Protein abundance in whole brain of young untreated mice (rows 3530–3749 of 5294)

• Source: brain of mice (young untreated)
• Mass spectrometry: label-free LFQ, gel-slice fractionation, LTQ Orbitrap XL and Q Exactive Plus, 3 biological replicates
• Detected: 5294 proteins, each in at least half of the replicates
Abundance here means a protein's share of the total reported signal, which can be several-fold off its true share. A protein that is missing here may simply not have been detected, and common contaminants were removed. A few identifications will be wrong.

{"gene": "Zc3h4", "description": "Zinc finger CCCH domain-containing protein 4", "share (ppm)": 6.2}
{"gene": "Rgs7bp", "description": "Regulator of G-protein signaling 7-binding protein", "share (ppm)": 6.2}
{"gene": "Pdlim1", "description": "PDZ and LIM domain protein 1", "share (ppm)": 6.1}
{"gene": "Tcof1", "description": "Treacle protein", "share (ppm)": 6.1}
{"gene": "Extl2", "description": "Exostosin-like 2", "share (ppm)": 6.1}
{"gene": "Camlg", "description": "Guided entry of tail-anchored proteins factor CAMLG", "share (ppm)": 6.1}
{"gene": "Dr1", "description": "Protein Dr1", "share (ppm)": 6.1}
{"gene": "Synpo", "description": "Synaptopodin", "share (ppm)": 6.1}
{"gene": "Micall1", "description": "MICAL-like protein 1", "share (ppm)": 6.1}
{"gene": "Ppp1r9b", "description": "Neurabin-2", "share (ppm)": 6.1}
{"gene": "P2ry12", "description": "P2Y purinoceptor 12", "share (ppm)": 6.1}
{"gene": "Lyrm7", "description": "Complex III assembly factor LYRM7", "share (ppm)": 6.1}
{"gene": "Ptgfrn", "description": "Prostaglandin F2 receptor negative regulator", "share (ppm)": 6.1}
{"gene": "Mlst8", "description": "Target of rapamycin complex subunit LST8", "share (ppm)": 6.1}
{"gene": "Hnrnpf", "description": "Heterogeneous nuclear ribonucleoprotein F", "share (ppm)": 6.1}
{"gene": "Mb", "description": "Myoglobin", "share (ppm)": 6.1}
{"gene": "Magoh/Magohb", "description": "Protein mago nashi homolog", "share (ppm)": 6.1}
{"gene": "Osgep", "description": "tRNA N6-adenosine threonylcarbamoyltransferase", "share (ppm)": 6.1}
{"gene": "Mcam", "description": "Cell surface glycoprotein MUC18", "share (ppm)": 6.1}
{"gene": "Ppox", "description": "Protoporphyrinogen oxidase", "share (ppm)": 6.1}
{"gene": "Prmt8", "description": "Protein arginine N-methyltransferase 8", "share (ppm)": 6.1}
{"gene": "Dusp23", "description": "Dual specificity protein phosphatase 23", "share (ppm)": 6.1}
{"gene": "Ddx3y", "description": "ATP-dependent RNA helicase DDX3Y", "share (ppm)": 6.1}
{"gene": "Mob2", "description": "MOB kinase activator 2", "share (ppm)": 6.1}
{"gene": "Tusc3", "description": "Dolichyl-diphosphooligosaccharide--protein glycosyltransferase subunit TUSC3", "share (ppm)": 6.1}
{"gene": "Kif3c", "description": "Kinesin-like protein KIF3C", "share (ppm)": 6.1}
{"gene": "Sorcs3", "description": "VPS10 domain-containing receptor SorCS3", "share (ppm)": 6.1}
{"gene": "Camk2n2", "description": "Calcium/calmodulin-dependent protein kinase II inhibitor 2", "share (ppm)": 6.1}
{"gene": "Clpx", "description": "ATP-dependent clpX-like chaperone, mitochondrial", "share (ppm)": 6}
{"gene": "Nipa1", "description": "Magnesium transporter NIPA1", "share (ppm)": 6}
{"gene": "Trim23", "description": "E3 ubiquitin-protein ligase TRIM23", "share (ppm)": 6}
{"gene": "Rps6ka3", "description": "Ribosomal protein S6 kinase alpha-3", "share (ppm)": 6}
{"gene": "Klc4", "description": "Kinesin light chain 4", "share (ppm)": 6}
{"gene": "Rbm39", "description": "RNA-binding protein 39", "share (ppm)": 6}
{"gene": "Rmdn3", "description": "Regulator of microtubule dynamics protein 3", "share (ppm)": 6}
{"gene": "Cars2", "description": "Probable cysteine--tRNA ligase, mitochondrial", "share (ppm)": 6}
{"gene": "Tgm2", "description": "Protein-glutamine gamma-glutamyltransferase 2", "share (ppm)": 6}
{"gene": "Ighg2c", "description": "Ig gamma-2A chain C region secreted form", "share (ppm)": 6}
{"gene": "Crabp1", "description": "Cellular retinoic acid-binding protein 1", "share (ppm)": 6}
{"gene": "Efr3a", "description": "Protein EFR3 homolog A", "share (ppm)": 6}
{"gene": "Surf4", "description": "Surfeit locus protein 4", "share (ppm)": 6}
{"gene": "Bsdc1", "description": "BSD domain-containing protein 1", "share (ppm)": 6}
{"gene": "Kyat1", "description": "Kynurenine--oxoglutarate transaminase 1", "share (ppm)": 6}
{"gene": "Pgm2", "description": "Phosphopentomutase", "share (ppm)": 6}
{"gene": "Nudcd2", "description": "NudC domain-containing protein 2", "share (ppm)": 6}
{"gene": "Ssr1", "description": "Translocon-associated protein subunit alpha", "share (ppm)": 6}
{"gene": "Mlycd", "description": "Malonyl-CoA decarboxylase, mitochondrial", "share (ppm)": 5.9}
{"gene": "Commd10", "description": "COMM domain-containing protein 10", "share (ppm)": 5.9}
{"gene": "Fxr1", "description": "RNA-binding protein FXR1", "share (ppm)": 5.9}
{"gene": "Csnk1a1", "description": "Casein kinase I isoform alpha", "share (ppm)": 5.9}
{"gene": "Ogfrl1", "description": "Opioid growth factor receptor-like protein 1", "share (ppm)": 5.9}
{"gene": "Ddx23", "description": "Probable ATP-dependent RNA helicase DDX23", "share (ppm)": 5.9}
{"gene": "Mrpl49", "description": "Large ribosomal subunit protein mL49", "share (ppm)": 5.9}
{"gene": "Pi4kb", "description": "Phosphatidylinositol 4-kinase beta", "share (ppm)": 5.9}
{"gene": "Grik2", "description": "Glutamate receptor ionotropic, kainate 2", "share (ppm)": 5.9}
{"gene": "Clstn3", "description": "Calsyntenin-3", "share (ppm)": 5.9}
{"gene": "Tmem68", "description": "DGAT1/2-independent enzyme synthesizing storage lipids", "share (ppm)": 5.9}
{"gene": "Cdc42ep4", "description": "Cdc42 effector protein 4", "share (ppm)": 5.9}
{"gene": "Chmp6", "description": "Charged multivesicular body protein 6", "share (ppm)": 5.9}
{"gene": "Ubtf", "description": "Nucleolar transcription factor 1", "share (ppm)": 5.9}
{"gene": "Dap3", "description": "Small ribosomal subunit protein mS29", "share (ppm)": 5.8}
{"gene": "Tmed2", "description": "Transmembrane emp24 domain-containing protein 2", "share (ppm)": 5.8}
{"gene": "Arhgap25", "description": "Rho GTPase-activating protein 25", "share (ppm)": 5.8}
{"gene": "Bcar1", "description": "Breast cancer anti-estrogen resistance protein 1", "share (ppm)": 5.8}
{"gene": "Hmbs", "description": "Porphobilinogen deaminase", "share (ppm)": 5.8}
{"gene": "Coa7", "description": "Cytochrome c oxidase assembly factor 7", "share (ppm)": 5.8}
{"gene": "Cisd3", "description": "CDGSH iron-sulfur domain-containing protein 3, mitochondrial", "share (ppm)": 5.8}
{"gene": "Slc18a2", "description": "Synaptic vesicular amine transporter", "share (ppm)": 5.8}
{"gene": "Hemk2", "description": "Methyltransferase HEMK2", "share (ppm)": 5.8}
{"gene": "Pds5a", "description": "Sister chromatid cohesion protein PDS5 homolog A", "share (ppm)": 5.8}
{"gene": "Creld1", "description": "Protein disulfide isomerase Creld1", "share (ppm)": 5.8}
{"gene": "Irf2bpl", "description": "Probable E3 ubiquitin-protein ligase IRF2BPL", "share (ppm)": 5.8}
{"gene": "Znrd2", "description": "Protein ZNRD2", "share (ppm)": 5.7}
{"gene": "Cdkl5", "description": "Cyclin-dependent kinase-like 5", "share (ppm)": 5.7}
{"gene": "Atrn", "description": "Attractin", "share (ppm)": 5.7}
{"gene": "Pptc7", "description": "Protein phosphatase PTC7 homolog", "share (ppm)": 5.7}
{"gene": "Neb", "description": "Nebulin", "share (ppm)": 5.7}
{"gene": "Cdc5l", "description": "Cell division cycle 5-like protein", "share (ppm)": 5.7}
{"gene": "Nanp", "description": "N-acylneuraminate-9-phosphatase", "share (ppm)": 5.7}
{"gene": "Nlgn4l", "description": "Neuroligin 4-like", "share (ppm)": 5.7}
{"gene": "Ttpal", "description": "Alpha-tocopherol transfer protein-like", "share (ppm)": 5.7}
{"gene": "Lage3", "description": "EKC/KEOPS complex subunit Lage3", "share (ppm)": 5.7}
{"gene": "Ube2d1", "description": "Ubiquitin-conjugating enzyme E2 D1", "share (ppm)": 5.7}
{"gene": "Dlgap1", "description": "Disks large-associated protein 1", "share (ppm)": 5.7}
{"gene": "Ankrd17", "description": "Ankyrin repeat domain-containing protein 17", "share (ppm)": 5.7}
{"gene": "Dstyk", "description": "Dual serine/threonine and tyrosine protein kinase", "share (ppm)": 5.7}
{"gene": "Cntn3", "description": "Contactin-3", "share (ppm)": 5.7}
{"gene": "Zdhhc5", "description": "Palmitoyltransferase ZDHHC5", "share (ppm)": 5.7}
{"gene": "Rnf11", "description": "RING finger protein 11", "share (ppm)": 5.7}
{"gene": "Vps39", "description": "Vam6/Vps39-like protein", "share (ppm)": 5.7}
{"gene": "Sms", "description": "Spermine synthase", "share (ppm)": 5.7}
{"gene": "Oxsm", "description": "3-oxoacyl-[acyl-carrier-protein] synthase, mitochondrial", "share (ppm)": 5.7}
{"gene": "Tor1aip2", "description": "Torsin-1A-interacting protein 2", "share (ppm)": 5.7}
{"gene": "Cyct", "description": "Cytochrome c, testis-specific", "share (ppm)": 5.7}
{"gene": "Abracl", "description": "Costars family protein ABRACL", "share (ppm)": 5.7}
{"gene": "Cc2d1b", "description": "Coiled-coil and C2 domain-containing protein 1B", "share (ppm)": 5.6}
{"gene": "Slc4a1", "description": "Band 3 anion transport protein", "share (ppm)": 5.6}
{"gene": "Ptcd3", "description": "Small ribosomal subunit protein mS39", "share (ppm)": 5.6}
{"gene": "Mrps7", "description": "Small ribosomal subunit protein uS7m", "share (ppm)": 5.6}
{"gene": "Selenof", "description": "Selenoprotein F", "share (ppm)": 5.6}
{"gene": "Aars2", "description": "Alanine--tRNA ligase, mitochondrial", "share (ppm)": 5.6}
{"gene": "Arpc1b", "description": "Actin-related protein 2/3 complex subunit 1B", "share (ppm)": 5.6}
{"gene": "Golt1b", "description": "Vesicle transport protein GOT1B", "share (ppm)": 5.6}
{"gene": "Igf2r", "description": "Cation-independent mannose-6-phosphate receptor", "share (ppm)": 5.6}
{"gene": "Grip1", "description": "Glutamate receptor-interacting protein 1", "share (ppm)": 5.6}
{"gene": "Gmpr2", "description": "GMP reductase 2", "share (ppm)": 5.6}
{"gene": "Lman1", "description": "Protein ERGIC-53", "share (ppm)": 5.6}
{"gene": "Prune2", "description": "Protein prune homolog 2", "share (ppm)": 5.6}
{"gene": "Dnah2", "description": "Dynein axonemal heavy chain 2", "share (ppm)": 5.6}
{"gene": "Rpap3", "description": "RNA polymerase II-associated protein 3", "share (ppm)": 5.6}
{"gene": "Ano8", "description": "Anoctamin-8", "share (ppm)": 5.6}
{"gene": "Ca4", "description": "Carbonic anhydrase 4", "share (ppm)": 5.5}
{"gene": "Cda", "description": "Cytidine deaminase", "share (ppm)": 5.5}
{"gene": "Mrpl27", "description": "Large ribosomal subunit protein bL27m", "share (ppm)": 5.5}
{"gene": "Rgs9", "description": "Regulator of G-protein signaling 9", "share (ppm)": 5.5}
{"gene": "Arhgap20", "description": "Rho GTPase-activating protein 20", "share (ppm)": 5.5}
{"gene": "Nemf", "description": "Ribosome quality control complex subunit NEMF", "share (ppm)": 5.5}
{"gene": "Stom", "description": "Stomatin", "share (ppm)": 5.5}
{"gene": "Mocs3", "description": "Adenylyltransferase and sulfurtransferase MOCS3", "share (ppm)": 5.5}
{"gene": "Slc20a2", "description": "Sodium-dependent phosphate transporter 2", "share (ppm)": 5.5}
{"gene": "Rasa3", "description": "Ras GTPase-activating protein 3", "share (ppm)": 5.5}
{"gene": "Abcb8", "description": "Mitochondrial potassium channel ATP-binding subunit", "share (ppm)": 5.5}
{"gene": "Ephb6", "description": "Ephrin type-B receptor 6", "share (ppm)": 5.5}
{"gene": "Mrpl22", "description": "Large ribosomal subunit protein uL22m", "share (ppm)": 5.5}
{"gene": "Exog", "description": "Nuclease EXOG, mitochondrial", "share (ppm)": 5.4}
{"gene": "Borcs7", "description": "BLOC-1-related complex subunit 7", "share (ppm)": 5.4}
{"gene": "Xkr4", "description": "XK-related protein 4", "share (ppm)": 5.4}
{"gene": "Pcbp3", "description": "Poly(rC)-binding protein 3", "share (ppm)": 5.4}
{"gene": "Ntmt1", "description": "N-terminal Xaa-Pro-Lys N-methyltransferase 1", "share (ppm)": 5.4}
{"gene": "Senp8", "description": "Sentrin-specific protease 8", "share (ppm)": 5.4}
{"gene": "Fbxl18", "description": "F-box and leucine-rich repeat protein 18", "share (ppm)": 5.4}
{"gene": "Lmtk2", "description": "Serine/threonine-protein kinase LMTK2", "share (ppm)": 5.4}
{"gene": "Mcat", "description": "Malonyl-CoA-acyl carrier protein transacylase, mitochondrial", "share (ppm)": 5.4}
{"gene": "Nck1", "description": "SH2/SH3 adapter protein Nck1", "share (ppm)": 5.4}
{"gene": "Mfsd6", "description": "Major facilitator superfamily domain-containing protein 6", "share (ppm)": 5.4}
{"gene": "Lsm5", "description": "U6 snRNA-associated Sm-like protein LSm5", "share (ppm)": 5.4}
{"gene": "Bad", "description": "Bcl2-associated agonist of cell death", "share (ppm)": 5.4}
{"gene": "Mrpl43", "description": "Large ribosomal subunit protein mL43", "share (ppm)": 5.4}
{"gene": "Heph", "description": "Hephaestin", "share (ppm)": 5.4}
{"gene": "Arfip1", "description": "Arfaptin-1", "share (ppm)": 5.3}
{"gene": "Amfr", "description": "E3 ubiquitin-protein ligase AMFR", "share (ppm)": 5.3}
{"gene": "Mrpl40", "description": "Large ribosomal subunit protein mL40", "share (ppm)": 5.3}
{"gene": "Tmt1a", "description": "Methyltransferase like 7A1", "share (ppm)": 5.3}
{"gene": "Fdx2", "description": "Ferredoxin-2, mitochondrial", "share (ppm)": 5.3}
{"gene": "Snx19", "description": "Sorting nexin-19", "share (ppm)": 5.3}
{"gene": "Vti1a", "description": "Vesicle transport through interaction with t-SNAREs homolog 1A", "share (ppm)": 5.3}
{"gene": "Nup205", "description": "Nucleoporin 205", "share (ppm)": 5.3}
{"gene": "Snx25", "description": "Sorting nexin-25", "share (ppm)": 5.3}
{"gene": "Triap1", "description": "TP53-regulated inhibitor of apoptosis 1", "share (ppm)": 5.3}
{"gene": "Yars2", "description": "Tyrosine--tRNA ligase, mitochondrial", "share (ppm)": 5.3}
{"gene": "Hdac5", "description": "Histone deacetylase 5", "share (ppm)": 5.3}
{"gene": "Ublcp1", "description": "Ubiquitin-like domain-containing CTD phosphatase 1", "share (ppm)": 5.3}
{"gene": "Kng1", "description": "Kininogen-1", "share (ppm)": 5.3}
{"gene": "Nop16", "description": "Nucleolar protein 16", "share (ppm)": 5.3}
{"gene": "Otud6b", "description": "Deubiquitinase OTUD6B", "share (ppm)": 5.3}
{"gene": "Kifc2", "description": "Kinesin-like protein KIFC2", "share (ppm)": 5.3}
{"gene": "Timm29", "description": "Mitochondrial import inner membrane translocase subunit Tim29", "share (ppm)": 5.3}
{"gene": "Rwdd4", "description": "RWD domain-containing protein 4", "share (ppm)": 5.3}
{"gene": "Trrap", "description": "Transformation/transcription domain-associated protein", "share (ppm)": 5.3}
{"gene": "Pi4k2a", "description": "Phosphatidylinositol 4-kinase type 2-alpha", "share (ppm)": 5.3}
{"gene": "Cog2", "description": "Conserved oligomeric Golgi complex subunit 2", "share (ppm)": 5.3}
{"gene": "Ccdc124", "description": "Coiled-coil domain-containing protein 124", "share (ppm)": 5.3}
{"gene": "Phkg1", "description": "Phosphorylase b kinase gamma catalytic chain, skeletal muscle/heart isoform", "share (ppm)": 5.3}
{"gene": "Nacad", "description": "NAC-alpha domain-containing protein 1", "share (ppm)": 5.2}
{"gene": "Slc22a17", "description": "Solute carrier family 22 member 17", "share (ppm)": 5.2}
{"gene": "Xpo6", "description": "Exportin-6", "share (ppm)": 5.2}
{"gene": "Rem2", "description": "GTP-binding protein REM 2", "share (ppm)": 5.2}
{"gene": "Acbd3", "description": "Golgi resident protein GCP60", "share (ppm)": 5.2}
{"gene": "Snx14", "description": "Sorting nexin-14", "share (ppm)": 5.2}
{"gene": "Abcb1a", "description": "ATP-dependent translocase ABCB1", "share (ppm)": 5.2}
{"gene": "Nup107", "description": "Nuclear pore complex protein Nup107", "share (ppm)": 5.2}
{"gene": "Dnajc3", "description": "DnaJ homolog subfamily C member 3", "share (ppm)": 5.2}
{"gene": "Gmds", "description": "GDP-mannose 4,6 dehydratase", "share (ppm)": 5.2}
{"gene": "Rps6kc1", "description": "Ribosomal protein S6 kinase delta-1", "share (ppm)": 5.2}
{"gene": "Slc23a2", "description": "Solute carrier family 23 member 2", "share (ppm)": 5.2}
{"gene": "Cul9", "description": "Cullin-9", "share (ppm)": 5.2}
{"gene": "Cntnap4", "description": "Contactin-associated protein-like 4", "share (ppm)": 5.2}
{"gene": "Ncs1", "description": "Neuronal calcium sensor 1", "share (ppm)": 5.1}
{"gene": "Itm2b", "description": "Integral membrane protein 2B", "share (ppm)": 5.1}
{"gene": "Oxnad1", "description": "Oxidoreductase NAD-binding domain-containing protein 1", "share (ppm)": 5.1}
{"gene": "Nudt16l1", "description": "Tudor-interacting repair regulator protein", "share (ppm)": 5.1}
{"gene": "Dus3l", "description": "tRNA-dihydrouridine(47) synthase [NAD(P)(+)]-like", "share (ppm)": 5.1}
{"gene": "Rfk", "description": "Riboflavin kinase", "share (ppm)": 5.1}
{"gene": "Ccz1", "description": "Vacuolar fusion protein CCZ1 homolog", "share (ppm)": 5.1}
{"gene": "RtcA", "description": "RNA 3'-terminal phosphate cyclase", "share (ppm)": 5.1}
{"gene": "Tenm1", "description": "Teneurin-1", "share (ppm)": 5.1}
{"gene": "Thyn1", "description": "Thymocyte nuclear protein 1", "share (ppm)": 5.1}
{"gene": "Nudcd1", "description": "NudC domain-containing protein 1", "share (ppm)": 5.1}
{"gene": "D3Ertd751e", "description": "UPF0462 protein C4orf33 homolog", "share (ppm)": 5.1}
{"gene": "Tbl1xr1/Tbl1x", "description": "F-box-like/WD repeat-containing protein TBL1XR1", "share (ppm)": 5.1}
{"gene": "Rab33a", "description": "Ras-related protein Rab-33A", "share (ppm)": 5.1}
{"gene": "Naga", "description": "Alpha-N-acetylgalactosaminidase", "share (ppm)": 5.1}
{"gene": "Hlcs", "description": "Biotin--protein ligase", "share (ppm)": 5.1}
{"gene": "Faim2", "description": "Protein lifeguard 2", "share (ppm)": 5.1}
{"gene": "Dnaja3", "description": "DnaJ homolog subfamily A member 3, mitochondrial", "share (ppm)": 5.1}
{"gene": "Top1", "description": "DNA topoisomerase 1", "share (ppm)": 5.1}
{"gene": "Haghl", "description": "Hydroxyacylglutathione hydrolase-like protein", "share (ppm)": 5.1}
{"gene": "Fbxo6", "description": "F-box only protein 6", "share (ppm)": 5.1}
{"gene": "Scrg1", "description": "Scrapie-responsive protein 1", "share (ppm)": 5}
{"gene": "Xrn1", "description": "5'-3' exoribonuclease 1", "share (ppm)": 5}
{"gene": "Lrrc4c", "description": "Leucine-rich repeat-containing protein 4C", "share (ppm)": 5}
{"gene": "Spcs2", "description": "Signal peptidase complex subunit 2", "share (ppm)": 5}
{"gene": "Dcaf6", "description": "DDB1- and CUL4-associated factor 6", "share (ppm)": 5}
{"gene": "Memo1", "description": "Protein MEMO1", "share (ppm)": 5}
{"gene": "Fxr2", "description": "RNA-binding protein FXR2", "share (ppm)": 5}
{"gene": "Bcl2l2", "description": "Bcl-2-like protein 2", "share (ppm)": 5}
{"gene": "Scn1b", "description": "Sodium channel regulatory subunit beta-1", "share (ppm)": 5}
{"gene": "Cavin1", "description": "Caveolae-associated protein 1", "share (ppm)": 5}
{"gene": "Yif1b", "description": "Protein YIF1B", "share (ppm)": 5}
{"gene": "Fdx1", "description": "Adrenodoxin, mitochondrial", "share (ppm)": 5}
{"gene": "Ubl3", "description": "Ubiquitin-like protein 3", "share (ppm)": 5}
{"gene": "Fads2", "description": "Acyl-CoA 6-desaturase", "share (ppm)": 5}
{"gene": "Vps4b", "description": "Vacuolar protein sorting-associated protein 4B", "share (ppm)": 5}
{"gene": "Acp2", "description": "Lysosomal acid phosphatase", "share (ppm)": 5}
{"gene": "Retreg2", "description": "Reticulophagy regulator 2", "share (ppm)": 5}
{"gene": "Ehd2", "description": "EH domain-containing protein 2", "share (ppm)": 5}
{"gene": "Rcan1", "description": "Calcipressin-1", "share (ppm)": 5}
{"gene": "Snrpc", "description": "U1 small nuclear ribonucleoprotein C", "share (ppm)": 5}
{"gene": "Cfdp1", "description": "Craniofacial development protein 1", "share (ppm)": 5}
{"gene": "Rtf1", "description": "RNA polymerase-associated protein RTF1 homolog", "share (ppm)": 5}